**LSG1 (Large 60S subunit nuclear export GTPase 1) in Chlorocebus sabaeus**

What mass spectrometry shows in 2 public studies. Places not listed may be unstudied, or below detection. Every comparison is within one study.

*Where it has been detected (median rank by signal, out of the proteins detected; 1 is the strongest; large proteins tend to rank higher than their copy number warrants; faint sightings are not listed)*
COS-7 cells: no. 3300 of 7900 (1 study)
Vero E6 cells (Chlorocebus sabaeus with Severe acute respiratory syndrome coronavirus 2): no. 3200 of 6100 (1 study)
Vero E6 cells: no. 3300 of 6100 (1 study)